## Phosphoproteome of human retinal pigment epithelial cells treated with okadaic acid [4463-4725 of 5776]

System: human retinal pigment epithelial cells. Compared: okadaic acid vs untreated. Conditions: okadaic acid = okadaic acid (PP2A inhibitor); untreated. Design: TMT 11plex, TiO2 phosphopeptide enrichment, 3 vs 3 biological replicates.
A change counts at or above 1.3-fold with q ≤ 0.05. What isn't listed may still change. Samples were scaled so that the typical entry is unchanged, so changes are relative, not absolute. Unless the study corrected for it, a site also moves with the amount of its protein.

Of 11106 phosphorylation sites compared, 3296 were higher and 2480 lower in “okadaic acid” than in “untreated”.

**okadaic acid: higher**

| gene | residue | accession | description | fold | replicates agreeing | q |
| --- | --- | --- | --- | --- | --- | --- |
| RPL30 | S13 | P62888 | Large ribosomal subunit protein eL30 | 1.7x | 3/3 | 0.0004 |
| BRCA1 | S335 | P38398 | Breast cancer type 1 susceptibility protein | 1.7x | 3/3 | 0.0002 |
| ISY1 | S235 | Q9ULR0 | Pre-mRNA-splicing factor ISY1 homolog | 1.7x | 3/3 | 0.006 |
| AK5 | S503 | Q9Y6K8 | Adenylate kinase isoenzyme 5 | 1.7x | 3/3 | 0.001 |
| UBAP2L | S605 | Q14157 | Ubiquitin-associated protein 2-like | 1.7x | 3/3 | 0.0003 |
| PLCG1 | S1233 | P19174 | 1-phosphatidylinositol 4,5-bisphosphate phosphodiesterase gamma-1 | 1.7x | 3/3 | 0.0002 |
| NRP1 | T919 | O14786 | Neuropilin-1 | 1.7x | 3/3 | 0.001 |
| ZC2HC1A | S292 | Q96GY0 | Zinc finger C2HC domain-containing protein 1A | 1.7x | 3/3 | 0.002 |
| ARHGEF12 | S1288 | Q9NZN5 | Rho guanine nucleotide exchange factor 12 | 1.7x | 3/3 | 0.002 |
| MKI67 | T1869 | P46013 | Proliferation marker protein Ki-67 | 1.7x | 3/3 | 0.0006 |
| SLBP | S111 | Q14493 | Histone RNA hairpin-binding protein | 1.7x | 3/3 | 0.01 |
| LARP4B | S568 | Q92615 | La-related protein 4B | 1.7x | 3/3 | 0.0004 |
| DCP2 | S329 | Q8IU60 | m7GpppN-mRNA hydrolase | 1.7x | 3/3 | 0.007 |
| GOLGB1 | S1137 | Q14789 | Golgin subfamily B member 1 | 1.7x | 3/3 | 0.004 |
| PAGR1 | S227 | Q9BTK6 | PAXIP1-associated glutamate-rich protein 1 | 1.7x | 3/3 | 0.003 |
| CIRBP | S152 | Q14011 | Cold-inducible RNA-binding protein | 1.7x | 3/3 | 0.002 |
| PAWR | S231 | Q96IZ0 | PRKC apoptosis WT1 regulator protein | 1.7x | 3/3 | 0.0004 |
| CTIF | S328 | O43310 | CBP80/20-dependent translation initiation factor | 1.7x | 3/3 | 0.008 |
| SYNC | S26 | Q9H7C4 | Syncoilin | 1.7x | 3/3 | 6e-05 |
| BUB1B | S509 | O60566 | Mitotic checkpoint serine/threonine-protein kinase BUB1 beta | 1.7x | 3/3 | 0.001 |
| LIMCH1 | S875 | Q9UPQ0 | LIM and calponin homology domains-containing protein 1 | 1.7x | 3/3 | 0.0009 |
| SORBS3 | S544 | O60504 | Vinexin | 1.7x | 3/3 | 7e-05 |
| CNN3 | S323 | Q15417 | Calponin-3 | 1.7x | 3/3 | 0.003 |
| LRRFIP1 | S766 | Q32MZ4 | Leucine-rich repeat flightless-interacting protein 1 | 1.7x | 3/3 | 0.0002 |
| VIM | S205 | P08670 | Vimentin | 1.7x | 3/3 | 0.001 |
| SSH1 | S834 | Q8WYL5 | Protein phosphatase Slingshot homolog 1 | 1.7x | 3/3 | 0.0006 |
| FLNC | S2718 | Q14315 | Filamin-C | 1.7x | 3/3 | 0.01 |
| PCLAF | S72 | Q15004 | PCNA-associated factor | 1.7x | 3/3 | 0.001 |
| MTMR1 | S646 | Q13613 | Phosphatidylinositol-3-phosphate phosphatase MTMR1 | 1.7x | 3/3 | 0.02 |
| CENPF | S1651 | P49454 | Centromere protein F | 1.7x | 3/3 | 5e-05 |
| CTNND1 | S230 | O60716 | Catenin delta-1 | 1.7x | 3/3 | 0.0002 |
| CIT | S1432 | O14578 | Citron Rho-interacting kinase | 1.7x | 3/3 | 0.0002 |
| PARVA | S4 | Q9NVD7 | Alpha-parvin | 1.7x | 3/3 | 0.002 |
| TAOK3 | T445 | Q9H2K8 | Serine/threonine-protein kinase TAO3 | 1.7x | 3/3 | 0.005 |
| MICALL1 | T467 | Q8N3F8 | MICAL-like protein 1 | 1.7x | 3/3 | 0.003 |
| ANKRD28 | S1011 | O15084 | Serine/threonine-protein phosphatase 6 regulatory ankyrin repeat subunit A | 1.7x | 3/3 | 0.008 |
| MKI67 | T1139 | P46013 | Proliferation marker protein Ki-67 | 1.7x | 3/3 | 0.002 |
| NHERF2 | S303 | Q15599 | Na(+)/H(+) exchange regulatory cofactor NHE-RF2 | 1.7x | 3/3 | 0.0003 |
| UGP2 | S13 | Q16851 | UTP--glucose-1-phosphate uridylyltransferase | 1.6x | 3/3 | 0.0009 |
| PML | S493 | P29590 | Protein PML | 1.6x | 3/3 | 0.04 |
| ARL6IP4 | S182 | Q66PJ3 | ADP-ribosylation factor-like protein 6-interacting protein 4 | 1.6x | 3/3 | 0.0008 |
| ASPM | S1825 | Q8IZT6 | Abnormal spindle-like microcephaly-associated protein | 1.6x | 3/3 | 0.002 |
| TAF1D | S138 | Q9H5J8 | TATA box-binding protein-associated factor RNA polymerase I subunit D | 1.6x | 3/3 | 0.02 |
| PRKD3 | S213 | O94806 | Serine/threonine-protein kinase D3 | 1.6x | 3/3 | 0.0003 |
| PIK3C2A | S60 | O00443 | Phosphatidylinositol 4-phosphate 3-kinase C2 domain-containing subunit alpha | 1.6x | 3/3 | 0.0009 |
| ARHGAP35 | S1176 | Q9NRY4 | Rho GTPase-activating protein 35 | 1.6x | 3/3 | 0.0001 |
| DIP2B | S203 | Q9P265 | Disco-interacting protein 2 homolog B | 1.6x | 3/3 | 0.0003 |
| HSPB1 | S65 | P04792 | Heat shock protein beta-1 | 1.6x | 3/3 | 0.0001 |
| LUZP1 | S956 | Q86V48 | Leucine zipper protein 1 | 1.6x | 3/3 | 0.001 |
| FAT1 | S4473 | Q14517 | Protocadherin Fat 1 | 1.6x | 3/3 | 0.003 |
| MAP1A | T504 | P78559 | Microtubule-associated protein 1A | 1.6x | 3/3 | 7e-05 |
| NCKAP5L | S767 | Q9HCH0 | Nck-associated protein 5-like | 1.6x | 3/3 | 0.002 |
| SECISBP2 | S370 | Q96T21 | Selenocysteine insertion sequence-binding protein 2 | 1.6x | 3/3 | 0.001 |
| TRIP4 | S341 | Q15650 | Activating signal cointegrator 1 | 1.6x | 3/3 | 0.002 |
| FLNB | S2107 | O75369 | Filamin-B | 1.6x | 3/3 | 0.003 |
| SH3GL1 | S288 | Q99961 | Endophilin-A2 | 1.6x | 3/3 | 0.01 |
| NUP42 | S104 | O15504 | Nucleoporin NUP42 | 1.6x | 3/3 | 0.0004 |
| CTTN | S438 | Q14247 | Src substrate cortactin | 1.6x | 3/3 | 0.0004 |
| SERBP1 | S234 | Q8NC51 | SERPINE1 mRNA-binding protein 1 | 1.6x | 3/3 | 0.0002 |
| OPTN | S206 | Q96CV9 | Optineurin | 1.6x | 3/3 | 0.0003 |
| TPR | S2155 | P12270 | Nucleoprotein TPR | 1.6x | 3/3 | 0.0002 |
| PRXL2C | S12 | Q7RTV5 | Peroxiredoxin-like 2C | 1.6x | 3/3 | 0.001 |
| SF3B1 | T278 | O75533 | Splicing factor 3B subunit 1 | 1.6x | 3/3 | 0.02 |
| SLBP | S182 | Q14493 | Histone RNA hairpin-binding protein | 1.6x | 3/3 | 0.006 |
| UBXN7 | S280 | O94888 | UBX domain-containing protein 7 | 1.6x | 3/3 | 0.0002 |
| PCBP1/PCBP2/PCBP3/… | S27 | Q15365 | Poly(rC)-binding protein 1 | 1.6x | 3/3 | 0.002 |
| EIF4G2 | T397 | P78344 | Eukaryotic translation initiation factor 4 gamma 2 | 1.6x | 3/3 | 0.006 |
| MTCL1 | S1808 | Q9Y4B5 | Microtubule cross-linking factor 1 | 1.6x | 3/3 | 0.0006 |
| ENAH | T489 | Q8N8S7 | Protein enabled homolog | 1.6x | 3/3 | 0.003 |
| SIPA1L1 | S258 | O43166 | Signal-induced proliferation-associated 1-like protein 1 | 1.6x | 3/3 | 0.001 |
| MEPCE | S217 | Q7L2J0 | 7SK snRNA methylphosphate capping enzyme | 1.6x | 3/3 | 0.0003 |
| CDK13 | S226 | Q14004 | Cyclin-dependent kinase 13 | 1.6x | 3/3 | 0.0006 |
| ILF3 | T592 | Q12906 | Interleukin enhancer-binding factor 3 | 1.6x | 3/3 | 0.0001 |
| EIF4G1 | S1209 | Q04637 | Eukaryotic translation initiation factor 4 gamma 1 | 1.6x | 3/3 | 0.001 |
| DPYSL3 | T524 | Q14195 | Dihydropyrimidinase-related protein 3 | 1.6x | 3/3 | 0.0004 |
| SEC16A | S1228 and/or S1229 | O15027 | Protein transport protein Sec16A | 1.6x | 3/3 | 0.0005 |
| TMEM240 | T129 | Q5SV17 | Transmembrane protein 240 | 1.6x | 3/3 | 0.005 |
| PI4KB | S256 | Q9UBF8 | Phosphatidylinositol 4-kinase beta | 1.6x | 3/3 | 0.0009 |
| POLR2A | S374 | P24928 | DNA-directed RNA polymerase II subunit RPB1 | 1.6x | 3/3 | 0.02 |
| PLEKHA5 | T438 | Q9HAU0 | Pleckstrin homology domain-containing family A member 5 | 1.6x | 3/3 | 0.01 |
| PRRC2B | S1132 and/or S1136 and/or S1139 | Q5JSZ5 | Protein PRRC2B | 1.6x | 3/3 | 0.001 |
| ANKLE2 | S268 | Q86XL3 | Ankyrin repeat and LEM domain-containing protein 2 | 1.6x | 3/3 | 0.0002 |
| GIPC1 | S232 | O14908 | PDZ domain-containing protein GIPC1 | 1.6x | 3/3 | 0.0006 |
| STMN1 | S25 | P16949 | Stathmin | 1.6x | 3/3 | 0.0002 |
| CAMSAP2 | S1019 | Q08AD1 | Calmodulin-regulated spectrin-associated protein 2 | 1.6x | 3/3 | 0.0002 |
| NOB1 | T210 | Q9ULX3 | RNA-binding protein NOB1 | 1.6x | 3/3 | 0.002 |
| UFD1 | S231 | Q92890 | Ubiquitin recognition factor in ER-associated degradation protein 1 | 1.6x | 3/3 | 8e-05 |
| CLASP1 | T651 | Q7Z460 | CLIP-associating protein 1 | 1.6x | 3/3 | 0.04 |
| MAP1B | S1427 | P46821 | Microtubule-associated protein 1B | 1.6x | 3/3 | 0.008 |
| PLEKHA5 | S494 | Q9HAU0 | Pleckstrin homology domain-containing family A member 5 | 1.6x | 3/3 | 0.01 |
| NELFE | S165 | P18615 | Negative elongation factor E | 1.6x | 3/3 | 0.0005 |
| SAPCD2 | S276 | Q86UD0 | Suppressor APC domain-containing protein 2 | 1.6x | 3/3 | 0.004 |
| TAF7 | S171 | Q15545 | Transcription initiation factor TFIID subunit 7 | 1.6x | 3/3 | 0.0003 |
| STBD1 | S145 | O95210 | Starch-binding domain-containing protein 1 | 1.6x | 3/3 | 0.01 |
| RPL19 | S189 | P84098 | Large ribosomal subunit protein eL19 | 1.6x | 3/3 | 0.001 |
| SPECC1L | T114 | Q69YQ0 | Cytospin-A | 1.6x | 3/3 | 0.03 |
| XPR1 | T690 | Q9UBH6 | Solute carrier family 53 member 1 | 1.6x | 3/3 | 0.001 |
| AHNAK2 | S509 | Q8IVF2 | Protein AHNAK2 | 1.6x | 3/3 | 0.04 |
| SUPT5H | S666 | O00267 | Transcription elongation factor SPT5 | 1.6x | 3/3 | 0.003 |
| KIAA1671 | T1748 | Q9BY89 | Uncharacterized protein KIAA1671 | 1.6x | 3/3 | 0.006 |
| MTBP | S597 | Q96DY7 | Mdm2-binding protein | 1.6x | 3/3 | 0.001 |
| NRP1 | S921 | O14786 | Neuropilin-1 | 1.6x | 3/3 | 0.001 |
| CEP170B | S1574 | Q9Y4F5 | Centrosomal protein of 170 kDa protein B | 1.6x | 3/3 | 0.002 |
| UBR4 | S1763 | Q5T4S7 | E3 ubiquitin-protein ligase UBR4 | 1.6x | 3/3 | 0.008 |
| ABL2 | S620 | P42684 | Tyrosine-protein kinase ABL2 | 1.6x | 3/3 | 0.0005 |
| TDRD7 | S319 | Q8NHU6 | Tudor domain-containing protein 7 | 1.6x | 3/3 | 0.001 |
| NDEL1 | S215 and/or T219 | Q9GZM8 | Nuclear distribution protein nudE-like 1 | 1.6x | 3/3 | 0.001 |
| WAPL | T385 | Q7Z5K2 | Wings apart-like protein homolog | 1.6x | 3/3 | 0.01 |
| SRSF4/SRSF5/SRSF6 | S113 | Q08170 | Serine/arginine-rich splicing factor 4 | 1.6x | 3/3 | 0.001 |
| GATAD2A | T20 | Q86YP4 | Transcriptional repressor p66-alpha | 1.6x | 3/3 | 0.01 |
| CIRBP | S148 | Q14011 | Cold-inducible RNA-binding protein | 1.6x | 3/3 | 0.001 |
| VIM | T458 | P08670 | Vimentin | 1.6x | 3/3 | 0.0002 |
| CAST | S297 | P20810 | Calpastatin | 1.6x | 3/3 | 0.0006 |
| LMO7 | S1597 | Q8WWI1 | LIM domain only protein 7 | 1.6x | 3/3 | 0.005 |
| CENPF | S2900 | P49454 | Centromere protein F | 1.6x | 3/3 | 0.02 |
| FLNB | S983 | O75369 | Filamin-B | 1.6x | 3/3 | 0.005 |
| NUFIP2 | T87 | Q7Z417 | FMR1-interacting protein NUFIP2 | 1.6x | 3/3 | 0.006 |
| NUP98 | T670 | P52948 | Nuclear pore complex protein Nup98-Nup96 | 1.6x | 3/3 | 0.005 |
| SARNP | S163 | P82979 | SAP domain-containing ribonucleoprotein | 1.6x | 3/3 | 0.02 |
| ARHGEF2 | S163 | Q92974 | Rho guanine nucleotide exchange factor 2 | 1.6x | 3/3 | 0.0005 |
| OTUD4 | S893 | Q01804 | OTU domain-containing protein 4 | 1.6x | 3/3 | 0.0003 |
| TGS1 | S438 | Q96RS0 | Trimethylguanosine synthase | 1.6x | 3/3 | 0.0006 |
| DYNC1LI2 | S446 | O43237 | Cytoplasmic dynein 1 light intermediate chain 2 | 1.6x | 3/3 | 0.001 |
| SNAPIN | Y129 | O95295 | SNARE-associated protein Snapin | 1.6x | 3/3 | 0.0007 |
| SMG9 | S451 | Q9H0W8 | Nonsense-mediated mRNA decay factor SMG9 | 1.6x | 3/3 | 0.006 |
| PRRC2C | T1965 | Q9Y520 | Protein PRRC2C | 1.6x | 3/3 | 0.001 |
| TBC1D15 | S70 | Q8TC07 | TBC1 domain family member 15 | 1.6x | 3/3 | 0.0002 |
| MAP7D1 | T813 | Q3KQU3 | MAP7 domain-containing protein 1 | 1.6x | 3/3 | 0.0006 |
| SLC19A1 | S485 | P41440 | Reduced folate transporter | 1.6x | 3/3 | 0.002 |
| LARP1 | T785 | Q6PKG0 | La-related protein 1 | 1.6x | 3/3 | 0.005 |
| EIF4ENIF1 | S144 | Q9NRA8 | Eukaryotic translation initiation factor 4E transporter | 1.6x | 3/3 | 0.0002 |
| EGFR | S995 | P00533 | Epidermal growth factor receptor | 1.6x | 3/3 | 0.004 |

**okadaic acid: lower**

| gene name | site | protein id | description | fold | replicates agreeing | q |
| --- | --- | --- | --- | --- | --- | --- |
| ZC3H18 | T162 | Q86VM9 | Zinc finger CCCH domain-containing protein 18 | 1.3x | 3/3 | 0.01 |
| KANK2 | S375 | Q63ZY3 | KN motif and ankyrin repeat domain-containing protein 2 | 1.3x | 3/3 | 0.001 |
| PRKCA | S10 | P17252 | Protein kinase C alpha type | 1.3x | 3/3 | 0.002 |
| TLN1 | S423 | Q9Y490 | Talin-1 | 1.3x | 3/3 | 0.002 |
| RBM12B | S638 | Q8IXT5 | RNA-binding protein 12B | 1.3x | 3/3 | 0.003 |
| MAP4 | S358 | P27816 | Microtubule-associated protein 4 | 1.3x | 3/3 | 0.007 |
| PHLDB1 | S324 | Q86UU1 | Pleckstrin homology-like domain family B member 1 | 1.3x | 3/3 | 0.03 |
| PRMT3 | S25 and/or S27 | O60678 | Protein arginine N-methyltransferase 3 | 1.3x | 3/3 | 0.002 |
| NUCKS1 | S234 | Q9H1E3 | Nuclear ubiquitous casein and cyclin-dependent kinase substrate 1 | 1.3x | 3/3 | 0.02 |
| SRRM2 | S1103 | Q9UQ35 | Serine/arginine repetitive matrix protein 2 | 1.3x | 3/3 | 0.003 |
| SETX | S947 | Q7Z333 | Probable helicase senataxin | 1.3x | 3/3 | 0.002 |
| KANSL1 | S1045 | Q7Z3B3 | KAT8 regulatory NSL complex subunit 1 | 1.3x | 3/3 | 0.005 |
| PRP4K | S431 | Q13523 | Serine/threonine-protein kinase PRP4 homolog | 1.3x | 3/3 | 0.001 |
| LRRFIP1 | S120 | Q32MZ4 | Leucine-rich repeat flightless-interacting protein 1 | 1.3x | 3/3 | 0.001 |
| MAP1A | S1600 | P78559 | Microtubule-associated protein 1A | 1.3x | 3/3 | 0.007 |
| SRRM2 | T1880 | Q9UQ35 | Serine/arginine repetitive matrix protein 2 | 1.3x | 3/3 | 0.004 |
| PPP1R2/PPP1R2B | S122 | P41236 | Protein phosphatase inhibitor 2 | 1.3x | 3/3 | 0.002 |
| PTBP1 | S141 | P26599 | Polypyrimidine tract-binding protein 1 | 1.3x | 3/3 | 0.004 |
| SART1 | S474 and/or S486 | O43290 | U4/U6.U5 tri-snRNP-associated protein 1 | 1.3x | 3/3 | 0.03 |
| SP100 | S407 | P23497 | Nuclear autoantigen Sp-100 | 1.3x | 3/3 | 0.001 |
| MINK1 | S641 | Q8N4C8 | Misshapen-like kinase 1 | 1.3x | 3/3 | 0.009 |
| ZC3H13 | S875 | Q5T200 | Zinc finger CCCH domain-containing protein 13 | 1.3x | 3/3 | 0.006 |
| HECTD1 | S357 | Q9ULT8 | E3 ubiquitin-protein ligase HECTD1 | 1.3x | 3/3 | 0.001 |
| SLK | S571 | Q9H2G2 | STE20-like serine/threonine-protein kinase | 1.3x | 3/3 | 0.007 |
| CHMP2B | S199 | Q9UQN3 | Charged multivesicular body protein 2b | 1.3x | 3/3 | 0.002 |
| SRRM2 | S534 and/or S536 | Q9UQ35 | Serine/arginine repetitive matrix protein 2 | 1.3x | 3/3 | 0.03 |
| CASC3 | S148 | O15234 | Protein CASC3 | 1.3x | 3/3 | 0.01 |
| NOP56 | S570 | O00567 | Nucleolar protein 56 | 1.3x | 3/3 | 0.001 |
| YTHDC1 | T148 | Q96MU7 | YTH domain-containing protein 1 | 1.3x | 3/3 | 0.001 |
| DNLZ | S171 | Q5SXM8 | DNL-type zinc finger protein | 1.3x | 3/3 | 0.002 |
| SRCAP | S1859 | Q6ZRS2 | Helicase SRCAP | 1.3x | 3/3 | 0.003 |
| SVIL | S270 | O95425 | Supervillin | 1.3x | 3/3 | 0.004 |
| MAN2A2 | S665 and/or S670 | P49641 | Alpha-mannosidase 2x | 1.3x | 3/3 | 0.003 |
| SRRM2 | S486 | Q9UQ35 | Serine/arginine repetitive matrix protein 2 | 1.3x | 3/3 | 0.004 |
| TNKS1BP1 | S1621 | Q9C0C2 | 182 kDa tankyrase-1-binding protein | 1.3x | 3/3 | 0.001 |
| RPL22L1 | S118 | Q6P5R6 | Ribosomal protein eL22-like | 1.3x | 3/3 | 0.004 |
| FZD6 | S653 | O60353 | Frizzled-6 | 1.3x | 3/3 | 0.007 |
| ACSS2 | S30 | Q9NR19 | Acetyl-coenzyme A synthetase, cytoplasmic | 1.3x | 3/3 | 0.002 |
| TPX2 | S186 | Q9ULW0 | Targeting protein for Xklp2 | 1.3x | 3/3 | 0.002 |
| HNRNPC | S233 | P07910 | Heterogeneous nuclear ribonucleoproteins C1/C2 | 1.3x | 3/3 | 0.006 |
| RCHY1 | S257 | Q96PM5 | RING finger and CHY zinc finger domain-containing protein 1 | 1.3x | 3/3 | 0.01 |
| PRKAR2B | S114 | P31323 | cAMP-dependent protein kinase type II-beta regulatory subunit | 1.3x | 3/3 | 0.004 |
| TNKS1BP1 | S1620 | Q9C0C2 | 182 kDa tankyrase-1-binding protein | 1.3x | 3/3 | 0.001 |
| TOP2A | S1525 | P11388 | DNA topoisomerase 2-alpha | 1.3x | 3/3 | 0.002 |
| PCF11 | S494 | O94913 | Pre-mRNA cleavage complex 2 protein Pcf11 | 1.3x | 3/3 | 0.002 |
| RANBP2 | S2900 | P49792 | E3 SUMO-protein ligase RanBP2 | 1.3x | 3/3 | 0.002 |
| SRRM1 | S426 | Q8IYB3 | Serine/arginine repetitive matrix protein 1 | 1.3x | 3/3 | 0.002 |
| MAP3K1 | S21 | Q13233 | Mitogen-activated protein kinase kinase kinase 1 | 1.3x | 3/3 | 0.002 |
| EPHB2 | S776 | P29323 | Ephrin type-B receptor 2 | 1.3x | 3/3 | 0.004 |
| PANK2 | S168 | Q9BZ23 | Pantothenate kinase 2, mitochondrial | 1.3x | 3/3 | 0.04 |
| VPS4A | S95 | Q9UN37 | Vacuolar protein sorting-associated protein 4A | 1.3x | 3/3 | 0.02 |
| DST | S7510 | Q03001 | Dystonin | 1.3x | 3/3 | 0.01 |
| MCM2 | S139 | P49736 | DNA replication licensing factor MCM2 | 1.3x | 3/3 | 0.0009 |
| FZR1 | S151 | Q9UM11 | Fizzy-related protein homolog | 1.3x | 3/3 | 0.006 |
| NALCN | S1596 | Q8IZF0 | Sodium leak channel NALCN | 1.3x | 3/3 | 0.04 |
| THRAP3 | S753 | Q9Y2W1 | Thyroid hormone receptor-associated protein 3 | 1.3x | 3/3 | 0.004 |
| TLK2 | S99 | Q86UE8 | Serine/threonine-protein kinase tousled-like 2 | 1.3x | 3/3 | 0.03 |
| SH2B3 | S103 | Q9UQQ2 | SH2B adapter protein 3 | 1.3x | 3/3 | 0.02 |
| RPS26 | T96 | P62854 | Small ribosomal subunit protein eS26 | 1.3x | 3/3 | 0.02 |
| PRRC2A | S1670 | P48634 | Protein PRRC2A | 1.3x | 3/3 | 0.04 |
| BNC2 | S403 | Q6ZN30 | Zinc finger protein basonuclin-2 | 1.3x | 3/3 | 0.01 |
| METTL14 | S399 | Q9HCE5 | N(6)-adenosine-methyltransferase non-catalytic subunit METTL14 | 1.3x | 3/3 | 0.02 |
| SRRM1 | T581 and/or S583 | Q8IYB3 | Serine/arginine repetitive matrix protein 1 | 1.3x | 3/3 | 0.004 |
| MAK16 | S200 | Q9BXY0 | Protein MAK16 homolog | 1.3x | 3/3 | 0.003 |
| MPHOSPH8 | S51 | Q99549 | M-phase phosphoprotein 8 | 1.3x | 3/3 | 0.001 |
| CDK7 | S164 | P50613 | Cyclin-dependent kinase 7 | 1.3x | 3/3 | 0.02 |
| SRRM2 | S1439 | Q9UQ35 | Serine/arginine repetitive matrix protein 2 | 1.3x | 3/3 | 0.01 |
| PLEC | S125 | Q15149 | Plectin | 1.3x | 3/3 | 0.002 |
| LARP1 | S90 | Q6PKG0 | La-related protein 1 | 1.3x | 3/3 | 0.002 |
| SIRT2 | S368 | Q8IXJ6 | NAD-dependent protein deacetylase sirtuin-2 | 1.3x | 3/3 | 0.004 |
| LARP7 | S337 | Q4G0J3 | La-related protein 7 | 1.3x | 3/3 | 0.001 |
| SMARCC2 | S283 | Q8TAQ2 | SWI/SNF complex subunit SMARCC2 | 1.3x | 3/3 | 0.002 |
| GTF2I | S823 | P78347 | General transcription factor II-I | 1.3x | 3/3 | 0.006 |
| FOXO3 | T427 | O43524 | Forkhead box protein O3 | 1.3x | 3/3 | 0.04 |
| RIOK2 | S350 | Q9BVS4 | Serine/threonine-protein kinase RIO2 | 1.3x | 3/3 | 0.01 |
| CDK12 | S383 and/or S385 | Q9NYV4 | Cyclin-dependent kinase 12 | 1.3x | 3/3 | 0.01 |
| MAP1B | S1915 | P46821 | Microtubule-associated protein 1B | 1.3x | 3/3 | 0.02 |
| THRAP3 | S53 | Q9Y2W1 | Thyroid hormone receptor-associated protein 3 | 1.3x | 3/3 | 0.007 |
| CBR1 | S151 | P16152 | Carbonyl reductase [NADPH] 1 | 1.3x | 3/3 | 0.01 |
| NDEL1 | S198 | Q9GZM8 | Nuclear distribution protein nudE-like 1 | 1.3x | 3/3 | 0.002 |
| SRRM2 | T2069 | Q9UQ35 | Serine/arginine repetitive matrix protein 2 | 1.3x | 3/3 | 0.004 |
| EEF1AKMT1 | S2 | Q8WVE0 | EEF1A lysine methyltransferase 1 | 1.3x | 3/3 | 0.0009 |
| RPRD2 | S374 | Q5VT52 | Regulation of nuclear pre-mRNA domain-containing protein 2 | 1.3x | 3/3 | 0.004 |
| EEF1B2 | S106 | P24534 | Elongation factor 1-beta | 1.3x | 3/3 | 0.008 |
| LIMA1 | S132 | Q9UHB6 | LIM domain and actin-binding protein 1 | 1.3x | 3/3 | 0.01 |
| UNC13B | S359 | O14795 | Protein unc-13 homolog B | 1.3x | 3/3 | 0.04 |
| DKC1 | S451 | O60832 | H/ACA ribonucleoprotein complex subunit DKC1 | 1.3x | 3/3 | 0.003 |
| HELZ | S1317 | P42694 | Probable helicase with zinc finger domain | 1.3x | 3/3 | 0.001 |
| RBM14 | S582 | Q96PK6 | RNA-binding protein 14 | 1.3x | 3/3 | 0.003 |
| RBM10 | S89 | P98175 | RNA-binding protein 10 | 1.3x | 3/3 | 0.002 |
| WAC | S64 | Q9BTA9 | WW domain-containing adapter protein with coiled-coil | 1.3x | 3/3 | 0.002 |
| TRA2A | T204 | Q13595 | Transformer-2 protein homolog alpha | 1.3x | 3/3 | 0.008 |
| NUMBL | S411 | Q9Y6R0 | Numb-like protein | 1.3x | 3/3 | 0.001 |
| MAP7D1 | S113 | Q3KQU3 | MAP7 domain-containing protein 1 | 1.3x | 3/3 | 0.008 |
| MAP1B | S891 | P46821 | Microtubule-associated protein 1B | 1.3x | 3/3 | 0.02 |
| MYO1C | S864 | O00159 | Unconventional myosin-Ic | 1.3x | 3/3 | 0.03 |
| PTPN2 | S304 | P17706 | Tyrosine-protein phosphatase non-receptor type 2 | 1.3x | 3/3 | 0.003 |
| KIF1C | S494 | O43896 | Kinesin-like protein KIF1C | 1.3x | 3/3 | 0.009 |
| PEAK1 | S281 | Q9H792 | Inactive tyrosine-protein kinase PEAK1 | 1.3x | 3/3 | 0.003 |
| MET | T992 | P08581 | Hepatocyte growth factor receptor | 1.3x | 3/3 | 0.01 |
| CLN3 | T19 | Q13286 | Battenin | 1.3x | 3/3 | 0.03 |
| SRRM2 | S1727 and/or S1729 and/or S1731 | Q9UQ35 | Serine/arginine repetitive matrix protein 2 | 1.3x | 3/3 | 0.006 |
| THUMPD1 | S86 and/or S88 | Q9NXG2 | THUMP domain-containing protein 1 | 1.3x | 3/3 | 0.002 |
| BCL9L | S21 | Q86UU0 | B-cell CLL/lymphoma 9-like protein | 1.3x | 3/3 | 0.001 |
| PPP1R2/PPP1R2B | S121 | P41236 | Protein phosphatase inhibitor 2 | 1.3x | 3/3 | 0.002 |
| TJP2 | S266 | Q9UDY2 | Tight junction protein 2 | 1.3x | 3/3 | 0.001 |
| TP53BP1 | S1068 | Q12888 | TP53-binding protein 1 | 1.3x | 3/3 | 0.02 |
| SEC31A | S799 | O94979 | Protein transport protein Sec31A | 1.3x | 3/3 | 0.001 |
| SRRM2 | S435 and/or S436 and/or S437 | Q9UQ35 | Serine/arginine repetitive matrix protein 2 | 1.3x | 3/3 | 0.04 |
| FOXC2 | S232 | Q99958 | Forkhead box protein C2 | 1.3x | 3/3 | 0.005 |
| MKI67 | S2827 | P46013 | Proliferation marker protein Ki-67 | 1.3x | 3/3 | 0.009 |
| TMEM214 | T97 | Q6NUQ4 | Transmembrane protein 214 | 1.3x | 3/3 | 0.01 |
| PUM1 | T112 | Q14671 | Pumilio homolog 1 | 1.3x | 3/3 | 0.04 |
| LMNA | S390 | P02545 | Prelamin-A/C | 1.3x | 3/3 | 0.001 |
| C9orf40 | S76 | Q8IXQ3 | Uncharacterized protein C9orf40 | 1.3x | 3/3 | 0.01 |
| SRRM2 | T1043 | Q9UQ35 | Serine/arginine repetitive matrix protein 2 | 1.3x | 3/3 | 0.003 |
| MYCBP2 | S2896 | O75592 | E3 ubiquitin-protein ligase MYCBP2 | 1.3x | 3/3 | 0.02 |
| ANKRD17 | S1709 | O75179 | Ankyrin repeat domain-containing protein 17 | 1.3x | 3/3 | 0.006 |
| LMO7 | S1026 | Q8WWI1 | LIM domain only protein 7 | 1.3x | 3/3 | 0.001 |
| SRRM2 | S2067 | Q9UQ35 | Serine/arginine repetitive matrix protein 2 | 1.3x | 3/3 | 0.002 |
| SRRM2 | S1747 and/or S1749 and/or S1750 | Q9UQ35 | Serine/arginine repetitive matrix protein 2 | 1.3x | 3/3 | 0.007 |
| HARS2 | S67 | P49590 | Histidine--tRNA ligase, mitochondrial | 1.3x | 3/3 | 0.006 |
| TP53BP1 | S862 | Q12888 | TP53-binding protein 1 | 1.3x | 3/3 | 0.02 |
| TSC2 | S1388 | P49815 | Tuberin | 1.3x | 3/3 | 0.004 |
| MBD1 | S311 | Q9UIS9 | Methyl-CpG-binding domain protein 1 | 1.3x | 3/3 | 0.04 |
| NUCKS1 | S19 | Q9H1E3 | Nuclear ubiquitous casein and cyclin-dependent kinase substrate 1 | 1.3x | 3/3 | 0.003 |
| ZNF462 | S688 | Q96JM2 | Zinc finger protein 462 | 1.3x | 3/3 | 0.04 |
| TAB3 | S383 | Q8N5C8 | TGF-beta-activated kinase 1 and MAP3K7-binding protein 3 | 1.3x | 3/3 | 0.008 |
| KANK1 | S325 | Q14678 | KN motif and ankyrin repeat domain-containing protein 1 | 1.3x | 3/3 | 0.001 |
| NEDD4L | S303 | Q96PU5 | E3 ubiquitin-protein ligase NEDD4-like | 1.3x | 3/3 | 0.02 |
| ZNF768 | S83 | Q9H5H4 | Zinc finger protein 768 | 1.3x | 3/3 | 0.02 |